ATP5F1 – Uncharacterized protein in Gallus gallus [F1NSC1]

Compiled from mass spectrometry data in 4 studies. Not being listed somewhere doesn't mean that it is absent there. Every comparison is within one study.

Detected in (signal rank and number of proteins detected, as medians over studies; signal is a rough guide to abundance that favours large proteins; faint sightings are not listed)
  liver: no. 88 of 1200 (1 study)
  DT40 cells: no. 220 of 6100 (1 study)
  skeletal muscle: no. 310 of 1000 (1 study)
  bursa of Fabricius (Gallus gallus with Reticuloendotheliosis virus): no. 2500 of 5600 (1 study)

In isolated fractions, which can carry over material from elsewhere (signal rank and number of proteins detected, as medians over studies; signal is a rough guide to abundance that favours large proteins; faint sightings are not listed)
  pectoralis major muscle, sarcoplasmic reticulum: no. 64 of 1700 (1 study)